## Proteins bound to newly made RNA in mouse embryonic stem cells after 2 h of NANOG depletion: EU-labelled pull-down versus unlabelled control (1 to 257 of 515)

Newly transcribed RNA in mouse embryonic stem cells was labelled with 5-ethynyluridine (EU), UV-crosslinked to the proteins bound to it, biotinylated by click chemistry and pulled down on streptavidin. Cells handled identically but not given EU serve as the background control. The samples come from cells 2 h into the rapid degradation of NANOG, a master transcription factor that sustains self-renewal of embryonic stem cells.

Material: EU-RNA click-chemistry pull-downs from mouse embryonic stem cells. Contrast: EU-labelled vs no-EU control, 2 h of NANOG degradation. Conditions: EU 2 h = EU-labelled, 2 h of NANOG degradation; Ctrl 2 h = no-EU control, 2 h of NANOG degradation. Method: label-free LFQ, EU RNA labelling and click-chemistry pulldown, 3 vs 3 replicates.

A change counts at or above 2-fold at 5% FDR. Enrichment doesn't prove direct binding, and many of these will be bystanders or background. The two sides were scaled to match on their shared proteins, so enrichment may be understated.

Of 1187 proteins tested, 515 were enriched.

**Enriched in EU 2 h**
- Rbm3 (RNA-binding protein 3); 72-fold
- Raly (RNA-binding protein Raly); 34-fold
- Myef2 (Myelin expression factor 2); 33-fold
- Tial1 (Nucleolysin TIAR); 32-fold
- Gnl2 (Nucleolar GTP-binding protein 2); 32-fold
- U2surp (U2 snRNP-associated SURP motif-containing protein); 27-fold
- Fus (RNA-binding protein FUS); 22-fold
- Gnl3 (Guanine nucleotide-binding protein-like 3); 19-fold
- Hnrnpd (Heterogeneous nuclear ribonucleoprotein D0); 17-fold
- Hmgb2 (High mobility group protein B2); 17-fold
- Hnrnpab (Heterogeneous nuclear ribonucleoprotein A/B); 15-fold
- Elavl1 (ELAV-like protein 1); 14-fold
- Nono (Non-POU domain-containing octamer-binding protein); 14-fold
- Hnrnpc (Heterogeneous nuclear ribonucleoproteins C1/C2); 13-fold
- Ddx24 (ATP-dependent RNA helicase DDX24); 12-fold
- Ssb (Lupus La protein homolog); 11-fold
- Rbm10 (RNA-binding protein 10); 11-fold
- Glg1 (Golgi apparatus protein 1); 11-fold
- Syncrip (Heterogeneous nuclear ribonucleoprotein Q); 11-fold
- U2af2 (Splicing factor U2AF 65 kDa subunit); 10-fold
- Rbm34 (RNA-binding protein 34); 10-fold
- Tardbp (TAR DNA-binding protein 43); 9.4-fold
- Ptbp1 (Polypyrimidine tract-binding protein 1); 9.3-fold
- Rbmxl1 (RNA binding motif protein, X-linked-like-1); 9.3-fold
- Hnrnph1 (Heterogeneous nuclear ribonucleoprotein H); 8.7-fold
- Srsf9 (Serine/arginine-rich splicing factor 9); 8.6-fold
- Ncl (Nucleolin); 8.2-fold
- Pdcd11 (Protein RRP5 homolog); 8-fold
- Surf6 (Surfeit locus protein 6); 8-fold
- Rbm22 (Pre-mRNA-splicing factor RBM22); 7.9-fold
- Nsa2 (Ribosome biogenesis protein NSA2 homolog); 7.8-fold
- Prp4k (Serine/threonine-protein kinase PRP4 homolog); 7.6-fold
- Psip1 (PC4 and SFRS1-interacting protein); 7.4-fold
- Sltm (SAFB-like transcription modulator); 7.1-fold
- Hnrnpf (Heterogeneous nuclear ribonucleoprotein F); 7.1-fold
- Rpl5 (Large ribosomal subunit protein uL18); 7-fold
- Utp14a (U3 small nucleolar RNA-associated protein 14 homolog A); 6.6-fold
- Rbm39 (RNA-binding protein 39); 6.5-fold
- Ftsj3 (pre-rRNA 2'-O-ribose RNA methyltransferase FTSJ3); 5.9-fold
- Fbl (rRNA 2'-O-methyltransferase fibrillarin); 5.8-fold
- Ddx27 (Probable ATP-dependent RNA helicase DDX27); 5.7-fold
- Khsrp (Far upstream element-binding protein 2); 5.6-fold
- Puf60 (Poly(U)-binding-splicing factor PUF60); 5.5-fold
- Lbr (Delta(14)-sterol reductase LBR); 5.5-fold
- Rplp0 (Large ribosomal subunit protein uL10); 5.4-fold
- Rpl18a (Large ribosomal subunit protein eL20); 5.2-fold
- Rpf2 (Ribosome production factor 2 homolog); 5.1-fold
- Ddx54 (ATP-dependent RNA helicase DDX54); 5.1-fold
- Chtop (Chromatin target of PRMT1 protein); 5-fold
- Gtpbp4 (GTP-binding protein 4); 5-fold
- Rbm4 (RNA-binding protein 4); 5-fold
- Ppib (Peptidyl-prolyl cis-trans isomerase B); 4.9-fold
- Snrnp70 (U1 small nuclear ribonucleoprotein 70 kDa); 4.8-fold
- Hmgb1 (High mobility group protein B1); 4.8-fold
- Hnrnpm (Heterogeneous nuclear ribonucleoprotein M); 4.6-fold
- Atad3a (ATPase family AAA domain-containing protein 3A); 4.5-fold
- Pkm (Pyruvate kinase PKM); 4.4-fold
- Hnrnpa3 (Heterogeneous nuclear ribonucleoprotein A3); 4.4-fold
- H1-4 (Histone H1.4); 4.3-fold
- Ebna1bp2 (Probable rRNA-processing protein EBP2); 4.2-fold
- Cebpz (CCAAT/enhancer-binding protein zeta); 4.2-fold
- Supt5h (Transcription elongation factor SPT5); 4.1-fold
- Ddx52 (Probable ATP-dependent RNA helicase DDX52); 4.1-fold
- Vapa (Vesicle-associated membrane protein-associated protein A); 4-fold
- Nop53 (Ribosome biogenesis protein NOP53); 4-fold
- Macroh2a1 (Core histone macro-H2A.1); 3.9-fold
- Supt6h (Transcription elongation factor SPT6); 3.8-fold
- Fubp1 (Far upstream element-binding protein 1); 3.8-fold
- Nsun2 (RNA cytosine C(5)-methyltransferase NSUN2); 3.8-fold
- Rpl3 (Large ribosomal subunit protein uL3); 3.8-fold
- Rps16 (Small ribosomal subunit protein uS9); 3.8-fold
- Rrp1b (Ribosomal RNA processing protein 1 homolog B); 3.7-fold
- Top1 (DNA topoisomerase 1); 3.6-fold
- Nol6 (Nucleolar protein 6); 3.6-fold
- Srsf3 (Serine/arginine-rich splicing factor 3); 3.6-fold
- Rbm28 (RNA-binding protein 28); 3.6-fold
- Smarcd1 (SWI/SNF-related matrix-associated actin-dependent regulator of chromatin subfamily D member 1); 3.5-fold
- Slc2a1 (Solute carrier family 2, facilitated glucose transporter member 1); 3.4-fold
- Nup98 (Nuclear pore complex protein Nup98-Nup96); 3.4-fold
- Ubtf (Nucleolar transcription factor 1); 3.4-fold
- Hnrnpu (Heterogeneous nuclear ribonucleoprotein U); 3.4-fold
- Nol10 (Nucleolar protein 10); 3.3-fold
- Hnrnpdl (Heterogeneous nuclear ribonucleoprotein D-like); 3.3-fold
- Srsf7 (Serine/arginine-rich splicing factor 7); 3.3-fold
- Ncoa5 (Nuclear receptor coactivator 5); 3.3-fold
- Rsl1d1 (Ribosomal L1 domain-containing protein 1); 3.2-fold
- Rpl24 (Large ribosomal subunit protein eL24); 3.2-fold
- Ilf3 (Interleukin enhancer-binding factor 3); 3.2-fold
- Sfpq (Splicing factor, proline- and glutamine-rich); 3.1-fold
- Thrap3 (Thyroid hormone receptor-associated protein 3); 3.1-fold
- Tpm3 (Tropomyosin alpha-3 chain); 3.1-fold
- Igf2bp1 (Insulin-like growth factor 2 mRNA-binding protein 1); 3.1-fold
- H1-3 (Histone H1.3); 3.1-fold
- Cstf2 (Cleavage stimulation factor subunit 2); 3.1-fold
- Pitrm1 (Presequence protease, mitochondrial); 3.1-fold
- Cdc5l (Cell division cycle 5-like protein); 3.1-fold
- Ewsr1 (RNA-binding protein EWS); 3.1-fold
- Rps6 (Small ribosomal subunit protein eS6); 3-fold
- Rps19 (Small ribosomal subunit protein eS19); 3-fold
- Ddx21 (Nucleolar RNA helicase 2); 3-fold
- Lin28a (Protein lin-28 homolog A); 3-fold
- Rbm25 (RNA-binding protein 25); 3-fold
- Exosc10 (Exosome complex component 10); 2.9-fold
- Hnrnpl (Heterogeneous nuclear ribonucleoprotein L); 2.9-fold
- Rrp12 (RRP12-like protein); 2.9-fold
- Srsf4 (Serine/arginine-rich splicing factor 4); 2.8-fold
- H1-2 (Histone H1.2); 2.8-fold
- Rps3 (Small ribosomal subunit protein uS3); 2.8-fold
- Nol8 (Nucleolar protein 8); 2.8-fold
- Lyar (Cell growth-regulating nucleolar protein); 2.8-fold
- Uggt1 (UDP-glucose:glycoprotein glucosyltransferase 1); 2.8-fold
- Rbm14 (RNA-binding protein 14); 2.8-fold
- Nop16 (Nucleolar protein 16); 2.7-fold
- Rps2 (Small ribosomal subunit protein uS5); 2.7-fold
- Bysl (Bystin); 2.7-fold
- Rpl6 (Large ribosomal subunit protein eL6); 2.7-fold
- Dazap1 (DAZ-associated protein 1); 2.7-fold
- Pgrmc1 (Membrane-associated progesterone receptor component 1); 2.7-fold
- Rpl30 (Large ribosomal subunit protein eL30); 2.7-fold
- Nme1 (Nucleoside diphosphate kinase A); 2.7-fold
- Rpl13a (Large ribosomal subunit protein uL13); 2.7-fold
- Hnrnpa1 (Heterogeneous nuclear ribonucleoprotein A1); 2.7-fold
- Utf1 (Undifferentiated embryonic cell transcription factor 1); 2.7-fold
- P4hb (Protein disulfide-isomerase); 2.6-fold
- Hmox1 (Heme oxygenase 1); 2.6-fold
- Pcbp1 (Poly(rC)-binding protein 1); 2.5-fold
- Ddx5 (Probable ATP-dependent RNA helicase DDX5); 2.5-fold
- Wdr46 (WD repeat-containing protein 46); 2.5-fold

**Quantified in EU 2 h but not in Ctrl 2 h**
- Plekha7 (Pleckstrin homology domain-containing family A member 7); 3/3 replicates
- Mocs3 (Adenylyltransferase and sulfurtransferase MOCS3); 3/3 replicates
- Psmd13 (26S proteasome non-ATPase regulatory subunit 13); 3/3 replicates
- Alyref (THO complex subunit 4); 3/3 replicates
- Pkp4 (Plakophilin-4); 3/3 replicates
- Zfp2 (Zinc finger protein ZFP2); 3/3 replicates
- Rps26 (Small ribosomal subunit protein eS26); 3/3 replicates
- Ybx1 (Y-box-binding protein 1); 3/3 replicates
- Rrs1 (Ribosome biogenesis regulatory protein homolog); 3/3 replicates
- Rpl23 (Large ribosomal subunit protein uL14); 3/3 replicates
- Rpl27a (Large ribosomal subunit protein uL15); 3/3 replicates
- Srsf5 (Serine/arginine-rich splicing factor 5); 3/3 replicates
- Rpl27 (Large ribosomal subunit protein eL27); 3/3 replicates
- Rps18 (Small ribosomal subunit protein uS13); 3/3 replicates
- Rcc1 (Regulator of chromosome condensation); 3/3 replicates
- Rpl35 (Large ribosomal subunit protein uL29); 3/3 replicates
- Gnas (Guanine nucleotide-binding protein G(s) subunit alpha isoforms short); 3/3 replicates
- Mtco2 (Cytochrome c oxidase subunit 2); 3/3 replicates
- Mtdh (Protein LYRIC); 3/3 replicates
- Rpl23a (Large ribosomal subunit protein uL23); 3/3 replicates
- Pspc1 (Paraspeckle component 1); 3/3 replicates
- Nipbl (Nipped-B-like protein); 3/3 replicates
- Gys1 (Glycogen [starch] synthase, muscle); 3/3 replicates
- Nhp2 (H/ACA ribonucleoprotein complex subunit 2); 3/3 replicates
- Rpl21 (Large ribosomal subunit protein eL21); 3/3 replicates
- Samm50 (Sorting and assembly machinery component 50 homolog); 3/3 replicates
- Rps13 (Small ribosomal subunit protein uS15); 3/3 replicates
- Myg1 (MYG1 exonuclease); 3/3 replicates
- Sumo2 (Small ubiquitin-related modifier 2); 3/3 replicates
- Ybx3 (Y-box-binding protein 3); 3/3 replicates
- Srsf2 (Serine/arginine-rich splicing factor 2); 3/3 replicates
- Slirp (SRA stem-loop-interacting RNA-binding protein, mitochondrial); 3/3 replicates
- Mtch2 (Mitochondrial carrier homolog 2); 3/3 replicates
- Alpl (Alkaline phosphatase, tissue-nonspecific isozyme); 3/3 replicates
- Pwp2 (Periodic tryptophan protein 2 homolog); 3/3 replicates
- Nucb1 (Nucleobindin-1); 3/3 replicates
- Gar1 (H/ACA ribonucleoprotein complex subunit 1); 3/3 replicates
- Rps9 (Small ribosomal subunit protein uS4); 3/3 replicates
- Emg1 (Ribosomal RNA small subunit methyltransferase NEP1); 3/3 replicates
- Krr1 (KRR1 small subunit processome component homolog); 3/3 replicates
- Sgo2a (Shugoshin 2A); 3/3 replicates
- Ddx51 (ATP-dependent RNA helicase DDX51); 3/3 replicates
- Rbbp6 (E3 ubiquitin-protein ligase RBBP6); 3/3 replicates
- Rbfox2 (RNA binding protein fox-1 homolog 2); 3/3 replicates
- Rpl38 (Large ribosomal subunit protein eL38); 3/3 replicates
- Ncor1 (Nuclear receptor corepressor 1); 3/3 replicates
- Mrpl15 (Large ribosomal subunit protein uL15m); 3/3 replicates
- Tdh (L-threonine 3-dehydrogenase, mitochondrial); 3/3 replicates
- Ap2m1 (AP-2 complex subunit mu); 3/3 replicates
- Hadh (Hydroxyacyl-coenzyme A dehydrogenase, mitochondrial); 3/3 replicates
- Nol11 (Nucleolar protein 11); 3/3 replicates
- Mrpl24 (Large ribosomal subunit protein uL24m); 3/3 replicates
- Tia1 (Cytotoxic granule associated RNA binding protein TIA1); 3/3 replicates
- Ptbp3 (Polypyrimidine tract-binding protein 3); 3/3 replicates
- Kank4 (KN motif and ankyrin repeat domain-containing protein 4); 3/3 replicates
- Mrpl13 (Large ribosomal subunit protein uL13m); 3/3 replicates
- Bcam (Basal cell adhesion molecule); 3/3 replicates
- Rps15a (Small ribosomal subunit protein uS8); 3/3 replicates
- Eif4h (Eukaryotic translation initiation factor 4H); 3/3 replicates
- Eif2s1 (Eukaryotic translation initiation factor 2 subunit 1); 3/3 replicates
- Galnt2 (Polypeptide N-acetylgalactosaminyltransferase 2); 3/3 replicates
- Brix1 (Ribosome biogenesis protein BRX1 homolog); 3/3 replicates
- Ddx6 (Probable ATP-dependent RNA helicase DDX6); 3/3 replicates
- Dhx30 (ATP-dependent RNA helicase DHX30); 3/3 replicates
- Imp4 (U3 small nucleolar ribonucleoprotein protein IMP4); 3/3 replicates
- Cpsf1 (Cleavage and polyadenylation specificity factor subunit 1); 3/3 replicates
- Cirbp (Cold-inducible RNA-binding protein); 3/3 replicates
- Eif3d (Eukaryotic translation initiation factor 3 subunit D); 3/3 replicates
- Noc2l (Nucleolar complex protein 2 homolog); 3/3 replicates
- Larp7 (La-related protein 7); 3/3 replicates
- Cyb5r3 (NADH-cytochrome b5 reductase 3); 3/3 replicates
- Fyttd1 (UAP56-interacting factor); 3/3 replicates
- Rpl7l1 (Large ribosomal subunit protein uL30-like 1); 3/3 replicates
- Kpna4 (Importin subunit alpha-3); 3/3 replicates
- Ngdn (Neuroguidin); 3/3 replicates
- Rab6a (Ras-related protein Rab-6A); 3/3 replicates
- Snrpb2 (U2 small nuclear ribonucleoprotein B''); 3/3 replicates
- Nup58 (Nucleoporin p58/p45); 3/3 replicates
- Lrpap1 (Alpha-2-macroglobulin receptor-associated protein); 3/3 replicates
- Slc2a3 (Solute carrier family 2, facilitated glucose transporter member 3); 3/3 replicates
- Isg20l2 (Interferon-stimulated 20 kDa exonuclease-like 2); 3/3 replicates
- Rpl9 (Large ribosomal subunit protein uL6); 3/3 replicates
- Pum3 (Pumilio homolog 3); 3/3 replicates
- Eif3b (Eukaryotic translation initiation factor 3 subunit B); 3/3 replicates
- Ccar1 (Cell division cycle and apoptosis regulator protein 1); 3/3 replicates
- Hells (Lymphocyte-specific helicase); 3/3 replicates
- Dcaf13 (DDB1- and CUL4-associated factor 13); 3/3 replicates
- Rps24 (Small ribosomal subunit protein eS24); 3/3 replicates
- Dcakd (Dephospho-CoA kinase domain-containing protein); 3/3 replicates
- Golm1 (Golgi membrane protein 1); 3/3 replicates
- Nol7 (U3 small nucleolar RNA-associated protein NOL7); 3/3 replicates
- Sf3b4 (Splicing factor 3B subunit 4); 3/3 replicates
- Nudt21 (Cleavage and polyadenylation specificity factor subunit 5); 3/3 replicates
- Arid2 (AT-rich interactive domain-containing protein 2); 3/3 replicates
- Txndc5 (Thioredoxin domain-containing protein 5); 3/3 replicates
- Cyb5b (Cytochrome b5 type B); 3/3 replicates
- Mrps5 (Small ribosomal subunit protein uS5m); 3/3 replicates
- Gatd3 (Glutamine amidotransferase-like class 1 domain-containing protein 3, mitochondrial); 3/3 replicates
- Rps29 (Small ribosomal subunit protein uS14); 3/3 replicates
- Eras (GTPase ERas); 3/3 replicates
- Cand1 (Cullin-associated NEDD8-dissociated protein 1); 3/3 replicates
- Rpl22l1 (Ribosomal protein eL22-like 1); 3/3 replicates
- Ncln (BOS complex subunit NCLN); 3/3 replicates
- Hnrnph2 (Heterogeneous nuclear ribonucleoprotein H2); 3/3 replicates
- Ddx10 (Probable ATP-dependent RNA helicase DDX10); 3/3 replicates
- Hnrnpll (Heterogeneous nuclear ribonucleoprotein L-like); 3/3 replicates
- Tcerg1 (Transcription elongation regulator 1); 3/3 replicates
- Ppp1r10 (Serine/threonine-protein phosphatase 1 regulatory subunit 10); 3/3 replicates
- Mrps35 (Small ribosomal subunit protein mS35); 3/3 replicates
- Rps27l (Small ribosomal subunit protein eS27-like); 3/3 replicates
- Serpinh1 (Serpin H1); 3/3 replicates
- Ppig (Peptidyl-prolyl cis-trans isomerase G); 3/3 replicates
- Rac1/Rac2/Rac3 (Ras-related C3 botulinum toxin substrate 1); 3/3 replicates
- Cdk12 (Cyclin-dependent kinase 12); 3/3 replicates
- Coa7 (Cytochrome c oxidase assembly factor 7); 3/3 replicates
- Rsl24d1 (Probable ribosome biogenesis protein RLP24); 3/3 replicates
- Ero1a (ERO1-like protein alpha); 3/3 replicates
- Uqcrh (Cytochrome b-c1 complex subunit 6, mitochondrial); 3/3 replicates
- Rpf1 (Ribosome production factor 1); 3/3 replicates
- Utp23 (rRNA-processing protein UTP23 homolog); 3/3 replicates
- Kpna1 (Importin subunit alpha-5); 3/3 replicates
- Srsf10 (Serine/arginine-rich splicing factor 10); 3/3 replicates
- Cnpy2 (Protein canopy homolog 2); 3/3 replicates
- Ndufb8 (NADH dehydrogenase [ubiquinone] 1 beta subcomplex subunit 8, mitochondrial); 3/3 replicates
- Hnrnpul1 (Heterogeneous nuclear ribonucleoprotein U-like protein 1); 3/3 replicates
- Rexo4 (RNA exonuclease 4); 3/3 replicates
- Rbm27 (RNA-binding protein 27); 3/3 replicates
- Ccdc59 (Thyroid transcription factor 1-associated protein 26); 3/3 replicates
- Septin7 (Septin-7); 3/3 replicates

The top of the list is dominated by RNA-binding and splicing proteins such as RBM3, RALY, TIAR, FUS, TDP-43, PTBP1, U2AF2, NONO and several hnRNPs. Nucleolar ribosome-biogenesis factors also appear, including GNL2, GNL3, nucleolin and SURF6. The enrichment is relative to bead background and does not measure how abundant these proteins are in the cell.